## Methylcrotonoyl-CoA carboxylase subunit alpha, mitochondrial (MCCA) in Arabidopsis thaliana [Q42523]

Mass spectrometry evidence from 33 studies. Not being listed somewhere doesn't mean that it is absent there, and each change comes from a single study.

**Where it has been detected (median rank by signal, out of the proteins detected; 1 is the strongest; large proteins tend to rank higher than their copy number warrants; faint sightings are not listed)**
  leaf  no. 870 of 3200 (4 studies, 440 to 1200)
  seed  no. 1800 of 7800 (1 study)
  whole plant  no. 1500 of 4900 (3 studies, 1000 to 6800)
  seedling  no. 1800 of 4900 (13 studies, middle half 1300 to 2500)
  dry seed  no. 1400 of 2800 (1 study)
  leaf epidermis (Arabidopsis thaliana with Fusarium graminearum)  no. 1600 of 3600 (1 study)
  leaf epidermis  no. 1700 of 3700 (1 study)
  root  no. 2200 of 5700 (6 studies, 1200 to 3500)
  shoot  no. 2300 of 5200 (4 studies, 1500 to 3600)
  cell suspension culture  no. 2500 of 4800 (1 study)

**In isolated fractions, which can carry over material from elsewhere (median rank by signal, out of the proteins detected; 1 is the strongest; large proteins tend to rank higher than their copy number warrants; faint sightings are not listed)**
  seed, polysomes  no. 1100 of 5300 (1 study)
  seed, monosomes  no. 1500 of 6300 (1 study)

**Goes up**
  roots of 11-day-old Arabidopsis thaliana seedlings | 10 mM KNO3 vs 1 mM KNO3, in Col-0 wild type | 1.5× (n=4)
  roots of 11-day-old Arabidopsis thaliana seedlings | 10 mM KNO3 vs 1 mM KNO3, in anac mutant | 1.5× (n=3)
  seedlings of Arabidopsis thaliana Col-0 | clpc1 mutant vs wild type | 1.9× (n=3)
  whole Arabidopsis thaliana plants | var1-1 mutant vs wild type, under cold stress at 12 °C | 1.7× (n=3)
  Arabidopsis thaliana Col-0 plants | carbon starvation vs control with carbon | 4× (n=4)
  Arabidopsis thaliana plants | carbon starvation vs control with carbon, in atg5 knockout | 11× (n=4)
  Arabidopsis thaliana plants | carbon starvation vs control with carbon, in atg7 knockout | 21× (n=4)
  Arabidopsis thaliana plants | carbon starvation vs control with carbon, in atg8 nine-gene mutant | 12× (n=4)

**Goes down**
  rof1 rof2 double mutant Arabidopsis thaliana seedlings vs wild-type Arabidopsis thaliana seedlings | rof1 rof2 double mutant vs wild type, both at 22 °C | 2.3× (n=3)
  rof1 rof2 double mutant Arabidopsis thaliana seedlings vs wild-type Arabidopsis thaliana seedlings | rof1 rof2 double mutant vs wild type, both after heat acclimation at 37 °C | 3.1× (n=3)
  shoots of 14-day-old Arabidopsis thaliana seedlings grown on MS Gelzan plates | proUBQ10::sfGFP-MfnG (OMY-producing) vs wild type | 1.7× (n=3)

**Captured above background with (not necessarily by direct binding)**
  anti-HA pull-downs from mitochondria purified from Arabidopsis thaliana | mtIF3-HA pull-down vs wild-type control pull-down | 6.5× (n=2)
  streptavidin pull-downs of biotinylated proteins from Arabidopsis thaliana seedlings | Turbo-FMT pull-down vs Turbo-YFP pull-down | 3.7× (n=3)
  streptavidin pull-downs from 7-day-old Arabidopsis thaliana seedlings expressing TurboID-Venus-ROP6 vs streptavidin pull-downs from 7-day-old Arabidopsis thaliana seedlings expressing TurboID-YFP | TurboID-ROP6 pull-down vs TurboID-YFP alone, both mock-treated | 9× (n=3)
  streptavidin pull-downs from 7-day-old Arabidopsis thaliana seedlings expressing TurboID-Venus-ROP6 vs streptavidin pull-downs from 7-day-old Arabidopsis thaliana seedlings expressing TurboID-YFP | TurboID-ROP6 pull-down vs TurboID-YFP alone, both IAA-treated | 5.7× (n=3)